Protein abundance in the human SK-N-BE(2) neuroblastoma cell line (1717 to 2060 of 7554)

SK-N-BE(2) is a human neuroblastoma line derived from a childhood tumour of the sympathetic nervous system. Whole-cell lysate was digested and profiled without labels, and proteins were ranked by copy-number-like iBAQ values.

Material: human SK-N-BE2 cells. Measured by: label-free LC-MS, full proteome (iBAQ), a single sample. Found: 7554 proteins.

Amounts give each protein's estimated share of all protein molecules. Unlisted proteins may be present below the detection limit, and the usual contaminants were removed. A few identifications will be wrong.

| symbol | protein name | abundance (ppm) |
| --- | --- | --- |
| ZW10 | Centromere/kinetochore protein zw10 homolog | 80 |
| CAMK2G | Calcium/calmodulin-dependent protein kinase type II subunit gamma | 80 |
| SLC31A1 | High affinity copper uptake protein 1 | 80 |
| NUCB2 | Nucleobindin-2 | 80 |
| ZPR1 | Zinc finger protein ZPR1 | 80 |
| MYEF2 | Myelin expression factor 2 | 80 |
| RHOC | Rho-related GTP-binding protein RhoC | 80 |
| POU2F1 | POU domain, class 2, transcription factor 1 | 80 |
| DIAPH1 | Protein diaphanous homolog 1 | 80 |
| C8orf33 | UPF0488 protein C8orf33 | 80 |
| TMEM126A | Transmembrane protein 126A | 79 |
| SNAP29 | Synaptosomal-associated protein 29 | 79 |
| SART1 | U4/U6.U5 tri-snRNP-associated protein 1 | 79 |
| MPZL1 | Myelin protein zero-like protein 1 | 79 |
| UBA6 | Ubiquitin-like modifier-activating enzyme 6 | 79 |
| SF3B6 | Splicing factor 3B subunit 6 | 79 |
| ARHGAP1 | Rho GTPase-activating protein 1 | 79 |
| MRPS2 | Small ribosomal subunit protein uS2m | 79 |
| MAP4 | Microtubule-associated protein 4 | 79 |
| MORF4L1 | Mortality factor 4-like protein 1 | 79 |
| DDX47 | Probable ATP-dependent RNA helicase DDX47 | 79 |
| HDGFL3 | Hepatoma-derived growth factor-related protein 3 | 79 |
| MRPL48 | Large ribosomal subunit protein mL48 | 79 |
| TMEM165 | Putative divalent cation/proton antiporter TMEM165 | 79 |
| ABCF3 | ATP-binding cassette sub-family F member 3 | 79 |
| TBL2 | Transducin beta-like protein 2 | 79 |
| GINS3 | DNA replication complex GINS protein PSF3 | 78 |
| MRPL49 | Large ribosomal subunit protein mL49 | 78 |
| GGA2 | ADP-ribosylation factor-binding protein GGA2 | 78 |
| HMGCL | Hydroxymethylglutaryl-CoA lyase, mitochondrial | 78 |
| GTF3C5 | General transcription factor 3C polypeptide 5 | 78 |
| RBM10 | RNA-binding protein 10 | 78 |
| ARL6 | ADP-ribosylation factor-like protein 6 | 78 |
| PURB | Transcriptional regulator protein Pur-beta | 78 |
| ADNP | Activity-dependent neuroprotector homeobox protein | 78 |
| XAB2 | Pre-mRNA-splicing factor SYF1 | 78 |
| PAXX | Protein PAXX | 78 |
| CACNA2D1 | Voltage-dependent calcium channel subunit alpha-2/delta-1 | 78 |
| NUCB1 | Nucleobindin-1 | 78 |
| FLNB | Filamin-B | 77 |
| GALK1 | Galactokinase | 77 |
| FAM98B | Protein FAM98B | 77 |
| CNP | 2',3'-cyclic-nucleotide 3'-phosphodiesterase | 77 |
| NDRG3 | Protein NDRG3 | 77 |
| CLPB | Mitochondrial disaggregase | 77 |
| SS18L1 | Calcium-responsive transactivator | 77 |
| NDUFS2 | NADH dehydrogenase [ubiquinone] iron-sulfur protein 2, mitochondrial | 77 |
| RCC1 | Regulator of chromosome condensation | 77 |
| SCAMP1 | Secretory carrier-associated membrane protein 1 | 77 |
| MRPL2 | Large ribosomal subunit protein uL2m | 77 |
| BLVRA | Biliverdin reductase A | 77 |
| MRPS28 | Small ribosomal subunit protein bS1m | 76 |
| CDK9 | Cyclin-dependent kinase 9 | 76 |
| MRPS27 | Small ribosomal subunit protein mS27 | 76 |
| SMARCA4 | SWI/SNF-related matrix-associated actin-dependent regulator of chromatin subfamily A member 4 | 76 |
| LSM4 | U6 snRNA-associated Sm-like protein LSm4 | 76 |
| MAP1LC3B/MAP1LC3B2 | Microtubule-associated protein 1 light chain 3 beta | 76 |
| GOSR2 | Golgi SNAP receptor complex member 2 | 76 |
| FKBP2 | Peptidyl-prolyl cis-trans isomerase FKBP2 | 76 |
| OARD1 | ADP-ribose glycohydrolase OARD1 | 76 |
| HUWE1 | E3 ubiquitin-protein ligase HUWE1 | 76 |
| CLASP1 | CLIP-associating protein 1 | 76 |
| HP1BP3 | Heterochromatin protein 1-binding protein 3 | 76 |
| SNX5 | Sorting nexin-5 | 76 |
| GMFB | Glia maturation factor beta | 76 |
| EBNA1BP2 | Probable rRNA-processing protein EBP2 | 75 |
| NSUN2 | RNA cytosine C(5)-methyltransferase NSUN2 | 75 |
| DIP2B | Disco-interacting protein 2 homolog B | 75 |
| TBCD | Tubulin-specific chaperone D | 75 |
| PEPD | Xaa-Pro dipeptidase | 75 |
| ACBD3 | Golgi resident protein GCP60 | 75 |
| DNAAF5 | Dynein axonemal assembly factor 5 | 75 |
| ACSS2 | Acetyl-coenzyme A synthetase, cytoplasmic | 75 |
| EIF3M | Eukaryotic translation initiation factor 3 subunit M | 75 |
| UGP2 | UTP--glucose-1-phosphate uridylyltransferase | 75 |
| GAP43 | Neuromodulin | 75 |
| HDDC2 | 5'-deoxynucleotidase HDDC2 | 75 |
| PCYOX1 | Prenylcysteine oxidase 1 | 75 |
| SMIM20 | Small integral membrane protein 20 | 75 |
| GGPS1 | Geranylgeranyl pyrophosphate synthase | 75 |
| CNDP2 | Cytosolic non-specific dipeptidase | 75 |
| AP3D1 | AP-3 complex subunit delta-1 | 75 |
| PSAP | Prosaposin | 75 |
| MRPL43 | Large ribosomal subunit protein mL43 | 75 |
| CYP51A1 | Lanosterol 14-alpha demethylase | 75 |
| LRRC40 | Leucine-rich repeat-containing protein 40 | 74 |
| SH3GLB1 | Endophilin-B1 | 74 |
| ORMDL2 | ORM1-like protein 2 | 74 |
| HNRNPUL2 | Heterogeneous nuclear ribonucleoprotein U-like protein 2 | 74 |
| IDE | Insulin-degrading enzyme | 74 |
| CUL2 | Cullin-2 | 74 |
| PMPCA | Mitochondrial-processing peptidase subunit alpha | 74 |
| BUD31 | Protein BUD31 homolog | 74 |
| MAVS | Mitochondrial antiviral-signaling protein | 74 |
| TARS2 | Threonine--tRNA ligase, mitochondrial | 74 |
| SMARCB1 | SWI/SNF-related matrix-associated actin-dependent regulator of chromatin subfamily B member 1 | 74 |
| ME1 | NADP-dependent malic enzyme | 74 |
| CTNNB1 | Catenin beta-1 | 74 |
| TMEM65 | Transmembrane protein 65 | 74 |
| HPCAL1 | Hippocalcin-like protein 1 | 74 |
| MOB1A/MOB1B | MOB kinase activator 1A | 73 |
| RAD23A | UV excision repair protein RAD23 homolog A | 73 |
| SPRY4 | Protein sprouty homolog 4 | 73 |
| PDHX | Pyruvate dehydrogenase protein X component, mitochondrial | 73 |
| SMU1 | WD40 repeat-containing protein SMU1 | 73 |
| TTC9C | Tetratricopeptide repeat protein 9C | 73 |
| RSRC2 | Arginine/serine-rich coiled-coil protein 2 | 73 |
| XPNPEP1 | Xaa-Pro aminopeptidase 1 | 73 |
| CD276 | CD276 antigen | 73 |
| CARS1 | Cysteine--tRNA ligase, cytoplasmic | 73 |
| ACE | Angiotensin-converting enzyme | 73 |
| CAMK2D | Calcium/calmodulin-dependent protein kinase type II subunit delta | 73 |
| NCAPD2 | Condensin complex subunit 1 | 73 |
| QTRT1 | Queuine tRNA-ribosyltransferase catalytic subunit 1 | 73 |
| LMAN2 | Vesicular integral-membrane protein VIP36 | 73 |
| ERAP1 | Endoplasmic reticulum aminopeptidase 1 | 73 |
| ABI1 | Abl interactor 1 | 72 |
| TBC1D15 | TBC1 domain family member 15 | 72 |
| LRRFIP1 | Leucine-rich repeat flightless-interacting protein 1 | 72 |
| DYNC1I2 | Cytoplasmic dynein 1 intermediate chain 2 | 72 |
| GTPBP4 | GTP-binding protein 4 | 72 |
| TMEM9B | Transmembrane protein 9B | 72 |
| ELF1 | ETS-related transcription factor Elf-1 | 72 |
| BRI3BP | BRI3-binding protein | 72 |
| HSD17B11 | Estradiol 17-beta-dehydrogenase 11 | 72 |
| LRRC57 | Leucine-rich repeat-containing protein 57 | 72 |
| PGM3 | Phosphoacetylglucosamine mutase | 72 |
| RNASEH2C | Ribonuclease H2 subunit C | 72 |
| PRAF2 | PRA1 family protein 2 | 71 |
| AGAP3 | Arf-GAP with GTPase, ANK repeat and PH domain-containing protein 3 | 71 |
| NAT10 | RNA cytidine acetyltransferase | 71 |
| GABARAPL2 | Gamma-aminobutyric acid receptor-associated protein-like 2 | 71 |
| MAB21L1 | Putative nucleotidyltransferase MAB21L1 | 71 |
| SYNJ2BP | Synaptojanin-2-binding protein | 71 |
| GNAS | Guanine nucleotide-binding protein G(s) subunit alpha isoforms short | 71 |
| CBL | E3 ubiquitin-protein ligase CBL | 71 |
| SREK1 | Splicing regulatory glutamine/lysine-rich protein 1 | 71 |
| ZFR | Zinc finger RNA-binding protein | 71 |
| AUP1 | Lipid droplet-regulating VLDL assembly factor AUP1 | 71 |
| GHITM | Growth hormone-inducible transmembrane protein | 71 |
| UQCC2 | Ubiquinol-cytochrome c reductase complex assembly factor 2 | 70 |
| CDC5L | Cell division cycle 5-like protein | 70 |
| CLASP2 | CLIP-associating protein 2 | 70 |
| VTA1 | Vacuolar protein sorting-associated protein VTA1 homolog | 70 |
| HS1BP3 | HCLS1-binding protein 3 | 70 |
| ASL | Argininosuccinate lyase | 70 |
| TMED1 | Transmembrane emp24 domain-containing protein 1 | 70 |
| SLC25A4 | ADP/ATP translocase 1 | 70 |
| CORO1A | Coronin-1A | 70 |
| GMPPB | Mannose-1-phosphate guanylyltransferase catalytic subunit beta | 70 |
| AP2A2 | AP-2 complex subunit alpha-2 | 70 |
| ACP2 | Lysosomal acid phosphatase | 70 |
| PRPF40A | Pre-mRNA-processing factor 40 homolog A | 70 |
| TTC1 | Tetratricopeptide repeat protein 1 | 70 |
| SCAMP2 | Secretory carrier-associated membrane protein 2 | 70 |
| MYCBP | c-Myc-binding protein | 70 |
| CDKN2A | Cyclin-dependent kinase inhibitor 2A | 70 |
| NIBAN2 | Protein Niban 2 | 70 |
| BCCIP | BRCA2 and CDKN1A-interacting protein | 70 |
| GATAD2A | Transcriptional repressor p66-alpha | 70 |
| VPS33B | Vacuolar protein sorting-associated protein 33B | 70 |
| DNAJC2 | DnaJ homolog subfamily C member 2 | 69 |
| PBK | Lymphokine-activated killer T-cell-originated protein kinase | 69 |
| NUP153 | Nuclear pore complex protein Nup153 | 69 |
| EEA1 | Early endosome antigen 1 | 69 |
| CTNND1 | Catenin delta-1 | 69 |
| CHP1 | Calcineurin B homologous protein 1 | 69 |
| ACY1 | Aminoacylase-1 | 69 |
| CTPS2 | CTP synthase 2 | 69 |
| PLAA | Phospholipase A-2-activating protein | 69 |
| ARL8B | ADP-ribosylation factor-like protein 8B | 69 |
| TMOD2 | Tropomodulin-2 | 69 |
| GTF2A1 | Transcription initiation factor IIA subunit 1 | 69 |
| CCDC6 | Coiled-coil domain-containing protein 6 | 69 |
| ARHGAP4 | Rho GTPase-activating protein 4 | 69 |
| NDUFA10 | NADH dehydrogenase [ubiquinone] 1 alpha subcomplex subunit 10, mitochondrial | 69 |
| MRPS16 | Small ribosomal subunit protein bS16m | 69 |
| SCPEP1 | Retinoid-inducible serine carboxypeptidase | 69 |
| NCSTN | Nicastrin | 68 |
| LAMTOR2 | Ragulator complex protein LAMTOR2 | 68 |
| FRG1 | Protein FRG1 | 68 |
| DKC1 | H/ACA ribonucleoprotein complex subunit DKC1 | 68 |
| GSTZ1 | Maleylacetoacetate isomerase | 68 |
| SLC35B2 | Adenosine 3'-phospho 5'-phosphosulfate transporter 1 | 68 |
| NUP35 | Nucleoporin NUP35 | 68 |
| OXA1L | Mitochondrial inner membrane protein OXA1L | 68 |
| NCBP1 | Nuclear cap-binding protein subunit 1 | 68 |
| LCK | Tyrosine-protein kinase Lck | 68 |
| ECPAS | Proteasome adapter and scaffold protein ECM29 | 68 |
| MAPRE3 | Microtubule-associated protein RP/EB family member 3 | 68 |
| NDUFA9 | NADH dehydrogenase [ubiquinone] 1 alpha subcomplex subunit 9, mitochondrial | 68 |
| COA7 | Cytochrome c oxidase assembly factor 7 | 68 |
| SEC61G | Protein transport protein Sec61 subunit gamma | 68 |
| CRYZ | Quinone oxidoreductase | 68 |
| BRD4 | Bromodomain-containing protein 4 | 68 |
| MRPL39 | Large ribosomal subunit protein mL39 | 67 |
| TNPO3 | Transportin-3 | 67 |
| CYB561 | Transmembrane ascorbate-dependent reductase CYB561 | 67 |
| GEMIN5 | Gem-associated protein 5 | 67 |
| PCYT1A | Choline-phosphate cytidylyltransferase A | 67 |
| MT-ND1 | NADH-ubiquinone oxidoreductase chain 1 | 67 |
| EPN1 | Epsin-1 | 67 |
| MTA1 | Metastasis-associated protein MTA1 | 67 |
| MED20 | Mediator of RNA polymerase II transcription subunit 20 | 67 |
| PRIM2 | DNA primase large subunit | 67 |
| UBE3A | Ubiquitin-protein ligase E3A | 67 |
| ZC3H15 | Zinc finger CCCH domain-containing protein 15 | 67 |
| ILVBL | 2-hydroxyacyl-CoA lyase 2 | 67 |
| CFAP20 | Cilia- and flagella-associated protein 20 | 67 |
| WDHD1 | WD repeat and HMG-box DNA-binding protein 1 | 67 |
| SEPTIN5 | Septin-5 | 67 |
| ILK | Scaffold protein ILK | 67 |
| RTF1 | RNA polymerase-associated protein RTF1 homolog | 67 |
| NDUFA11 | NADH dehydrogenase [ubiquinone] 1 alpha subcomplex subunit 11 | 67 |
| WDR18 | WD repeat-containing protein 18 | 66 |
| HIBCH | 3-hydroxyisobutyryl-CoA hydrolase, mitochondrial | 66 |
| QRICH1 | Transcriptional regulator QRICH1 | 66 |
| GALNT2 | Polypeptide N-acetylgalactosaminyltransferase 2 | 66 |
| CADM1 | Cell adhesion molecule 1 | 66 |
| ILKAP | Integrin-linked kinase-associated serine/threonine phosphatase 2C | 66 |
| FKBP9 | Peptidyl-prolyl cis-trans isomerase FKBP9 | 66 |
| UBLCP1 | Ubiquitin-like domain-containing CTD phosphatase 1 | 66 |
| RABL6 | Rab-like protein 6 | 66 |
| NHP2 | H/ACA ribonucleoprotein complex subunit 2 | 66 |
| ZC3HAV1L | Zinc finger CCCH-type antiviral protein 1-like | 66 |
| USP39 | Ubiquitin carboxyl-terminal hydrolase 39 | 66 |
| AKR1C1 | Aldo-keto reductase family 1 member C1 | 65 |
| ACAD9 | Complex I assembly factor ACAD9, mitochondrial | 65 |
| PES1 | Pescadillo homolog | 65 |
| DNAJB11 | DnaJ homolog subfamily B member 11 | 65 |
| VAPA | Vesicle-associated membrane protein-associated protein A | 65 |
| STAT1 | Signal transducer and activator of transcription 1-alpha/beta | 65 |
| TRMT10C | tRNA methyltransferase 10 homolog C | 65 |
| BCS1L | Mitochondrial chaperone BCS1 | 65 |
| ERLIN1 | Erlin-1 | 65 |
| EMC8 | ER membrane protein complex subunit 8 | 65 |
| B2M | Beta-2-microglobulin | 64 |
| M6PR | Cation-dependent mannose-6-phosphate receptor | 64 |
| NECTIN1 | Nectin-1 | 64 |
| APOOL | MICOS complex subunit MIC27 | 64 |
| MAP2K1 | Dual specificity mitogen-activated protein kinase kinase 1 | 64 |
| TMEM119 | Transmembrane protein 119 | 64 |
| EXOSC5 | Exosome complex component RRP46 | 64 |
| TAGLN3 | Transgelin-3 | 64 |
| PSMD9 | 26S proteasome non-ATPase regulatory subunit 9 | 64 |
| COX7A2L | Cytochrome c oxidase subunit 7A2-like, mitochondrial | 64 |
| ABHD12 | Lysophosphatidylserine lipase ABHD12 | 64 |
| CGGBP1 | CGG triplet repeat-binding protein 1 | 64 |
| RRP1B | Ribosomal RNA processing protein 1 homolog B | 64 |
| THEM6 | Protein THEM6 | 64 |
| RAB37 | Ras-related protein Rab-37 | 64 |
| MRPS35 | Small ribosomal subunit protein mS35 | 64 |
| STAMBP | STAM-binding protein | 64 |
| RAVER1 |  | 64 |
| IGFBP2 | Insulin-like growth factor-binding protein 2 | 64 |
| MAP1S | Microtubule-associated protein 1S | 64 |
| CTBP2 | C-terminal-binding protein 2 | 64 |
| FAHD1 | Oxaloacetate tautomerase FAHD1, mitochondrial | 64 |
| EIF4A2 | Eukaryotic initiation factor 4A-II | 64 |
| PTP4A2 | Protein tyrosine phosphatase type IVA 2 | 64 |
| POLR2H | DNA-directed RNA polymerases I, II, and III subunit RPABC3 | 64 |
| NFAT5 | Nuclear factor of activated T-cells 5 | 63 |
| DSTN | Destrin | 63 |
| LIG3 | DNA ligase 3 | 63 |
| MORF4L2 | Mortality factor 4-like protein 2 | 63 |
| TOX4/TOX3 | TOX high mobility group box family member 4 | 63 |
| MRPL44 | Large ribosomal subunit protein mL44 | 63 |
| GTF3C4 | General transcription factor 3C polypeptide 4 | 63 |
| LUC7L | Putative RNA-binding protein Luc7-like 1 | 63 |
| GSTT2B/GSTT2 | Glutathione S-transferase theta-2B | 63 |
| LDB1 | LIM domain-binding protein 1 | 63 |
| MRPS12 | Small ribosomal subunit protein uS12m | 63 |
| CTNNA2 | Catenin alpha-2 | 63 |
| KIFC1 | Kinesin-like protein KIFC1 | 63 |
| CD2 | T-cell surface antigen CD2 | 63 |
| LIMD2 | LIM domain-containing protein 2 | 63 |
| LYPLA2 | Acyl-protein thioesterase 2 | 63 |
| GMPR2 | GMP reductase 2 | 63 |
| NUP58 | Nucleoporin p58/p45 | 63 |
| PPIE | Peptidyl-prolyl cis-trans isomerase E | 62 |
| DCTN5 | Dynactin subunit 5 | 62 |
| PCYOX1L | Prenylcysteine oxidase 1-like | 62 |
| NUP88 | Nuclear pore complex protein Nup88 | 62 |
| TMEM263 | Transmembrane protein 263 | 62 |
| HDGFL2 | Hepatoma-derived growth factor-related protein 2 | 62 |
| TPM1 | Tropomyosin alpha-1 chain | 62 |
| QKI | KH domain-containing RNA-binding protein QKI | 62 |
| UBE2D1/UBE2D4 | Ubiquitin-conjugating enzyme E2 D1 | 62 |
| SLC25A22 | Mitochondrial glutamate carrier 1 | 62 |
| ADAR | Double-stranded RNA-specific adenosine deaminase | 62 |
| EMC3 | ER membrane protein complex subunit 3 | 62 |
| FANCI | Fanconi anemia group I protein | 62 |
| TWF2 | Twinfilin-2 | 62 |
| GSK3B | Glycogen synthase kinase-3 beta | 62 |
| UBA5 | Ubiquitin-like modifier-activating enzyme 5 | 62 |
| BRD2 | Bromodomain-containing protein 2 | 62 |
| MRI1 | Methylthioribose-1-phosphate isomerase | 62 |
| TRA2A | Transformer-2 protein homolog alpha | 62 |
| CNOT3 | CCR4-NOT transcription complex subunit 3 | 62 |
| IDH3B | Isocitrate dehydrogenase [NAD] subunit beta, mitochondrial | 62 |
| COG4 | Conserved oligomeric Golgi complex subunit 4 | 62 |
| COMMD1 | COMM domain-containing protein 1 | 61 |
| GAA | Lysosomal alpha-glucosidase | 61 |
| RABL3 | Rab-like protein 3 | 61 |
| MRPL21 | Large ribosomal subunit protein bL21m | 61 |
| NDUFV3 | NADH dehydrogenase [ubiquinone] flavoprotein 3, mitochondrial | 61 |
| NUP93 | Nuclear pore complex protein Nup93 | 61 |
| CCNB1 | G2/mitotic-specific cyclin-B1 | 61 |
| SRSF11 | Serine/arginine-rich splicing factor 11 | 61 |
| LNPEP | Leucyl-cystinyl aminopeptidase | 61 |
| PDPR | Pyruvate dehydrogenase phosphatase regulatory subunit, mitochondrial | 61 |
| TRIAP1 | TP53-regulated inhibitor of apoptosis 1 | 61 |
| HEXB | Beta-hexosaminidase subunit beta | 61 |
| CCDC47 | PAT complex subunit CCDC47 | 61 |
| AIDA | Axin interactor, dorsalization-associated protein | 61 |
| MAP7D1 | MAP7 domain-containing protein 1 | 61 |
| TXNRD2 | Thioredoxin reductase 2, mitochondrial | 61 |
| TSPYL5 | Testis-specific Y-encoded-like protein 5 | 61 |
| SLC25A12 | Electrogenic aspartate/glutamate antiporter SLC25A12, mitochondrial | 61 |
| DYNLL2 | Dynein light chain 2, cytoplasmic | 61 |
| PIR | Pirin | 61 |
| EIF2B5 | Translation initiation factor eIF2B subunit epsilon | 60 |
| ZC3HAV1 | Zinc finger CCCH-type antiviral protein 1 | 60 |
| BABAM1 | BRISC and BRCA1-A complex member 1 | 60 |
| ELP1 | Elongator complex protein 1 | 60 |
| FAM50A | Protein FAM50A | 60 |
| MYBBP1A | Myb-binding protein 1A | 60 |
| NHSL2 | NHS-like protein 2 | 60 |
| OGT | UDP-N-acetylglucosamine--peptide N-acetylglucosaminyltransferase 110 kDa subunit | 60 |
| PDCD2L | Programmed cell death protein 2-like | 60 |
| ARF6 | ADP-ribosylation factor 6 | 60 |
| MRPL46 | Large ribosomal subunit protein mL46 | 60 |
| SPC25 | Kinetochore protein Spc25 | 60 |
| CDC27 | Cell division cycle protein 27 homolog | 60 |
| NEK9 | Serine/threonine-protein kinase Nek9 | 60 |
| PRCC | Proline-rich protein PRCC | 60 |
| CTSC | Dipeptidyl peptidase 1 | 60 |
| CNOT2 | CCR4-NOT transcription complex subunit 2 | 60 |
| ADPRS | ADP-ribosylhydrolase ARH3 | 60 |
| HAT1 | Histone acetyltransferase type B catalytic subunit | 60 |
| CSTF3 | Cleavage stimulation factor subunit 3 | 60 |
| NAA25 | N-alpha-acetyltransferase 25, NatB auxiliary subunit | 60 |
| CARHSP1 | Calcium-regulated heat-stable protein 1 | 60 |
| RNF40 | E3 ubiquitin-protein ligase BRE1B | 60 |